Zea mays LOC100282980 RRM domain-containing protein

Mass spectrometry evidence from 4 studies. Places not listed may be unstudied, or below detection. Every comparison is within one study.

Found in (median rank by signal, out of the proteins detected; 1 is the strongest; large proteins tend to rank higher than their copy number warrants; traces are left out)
* leaf  rank 460 of 1500 (3 studies, 310 to 580)

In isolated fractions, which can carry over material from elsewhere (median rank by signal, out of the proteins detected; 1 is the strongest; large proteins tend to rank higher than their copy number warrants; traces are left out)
* leaf, depleted of abundant proteins  rank 250 of 2100 (1 study)

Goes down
* leaves of popcorn inbred line P2 (high nitrogen use efficiency) at V6 stage; low nitrogen (10% N) vs high nitrogen (100% N): 2.2-fold (n=3)
* leaves of popcorn inbred line L80 (low nitrogen use efficiency) at V6 stage; low nitrogen (10% N) vs high nitrogen (100% N): 1.7-fold (n=3)
* RuBisCO-depleted leaf extracts of maize inbred B73; drought (10 days) vs well-watered, in inbred B73: 1.9-fold (n=3)
* leaves of popcorn maize seedlings of the osmotic-sensitive inbred line 1877-3; PEG osmotic stress vs control in sensitive line: 4.3-fold (n=3)